# 6beta-Hydroxylithocholic acid

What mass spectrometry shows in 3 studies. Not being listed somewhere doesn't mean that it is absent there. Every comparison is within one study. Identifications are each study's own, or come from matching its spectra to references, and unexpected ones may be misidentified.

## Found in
blood serum (Mus musculus)	1 study
stomach contents (Mus musculus)	1 study
proximal small intestine contents (Mus musculus)	1 study
mid small intestine contents (Mus musculus)	1 study
distal small intestine contents (Mus musculus)	1 study
cecal contents (Mus musculus)	1 study
colon contents (Mus musculus)	1 study
blood plasma (Rattus norvegicus)	1 study

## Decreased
luminal contents of the cecum of C57BL/6 mice | amoxicillin vs vehicle | 84× (n=6)
luminal contents of the colon of C57BL/6 mice | amoxicillin vs vehicle | 71× (n=5)
luminal contents of the distal small intestine of C57BL/6 mice | amoxicillin vs vehicle | 99× (n=6)
luminal contents of the mid small intestine of C57BL/6 mice | amoxicillin vs vehicle | 38× (n=6)
luminal contents of the proximal small intestine of C57BL/6 mice | amoxicillin vs vehicle | 43× (n=6)
luminal contents of the stomach of C57BL/6 mice | amoxicillin vs vehicle | 9.9× (n=6)